# CALR – Calreticulin in Oryctolagus cuniculus

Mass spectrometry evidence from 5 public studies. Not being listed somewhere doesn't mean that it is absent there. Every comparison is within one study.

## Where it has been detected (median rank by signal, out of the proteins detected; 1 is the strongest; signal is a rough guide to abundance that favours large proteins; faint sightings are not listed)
adipose-derived mesenchymal stem cells	no. 81 of 1800 (1 study)
heart left ventricle	no. 160 of 4300 (1 study)
liver	no. 290 of 1100 (1 study)
seminal plasma	no. 320 of 460 (1 study)

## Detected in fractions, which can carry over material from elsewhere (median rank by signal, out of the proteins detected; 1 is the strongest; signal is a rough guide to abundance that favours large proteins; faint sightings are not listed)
sperm, membranes	no. 120 of 680 (1 study)
brain, extracellular vesicles	no. 380 of 1600 (1 study)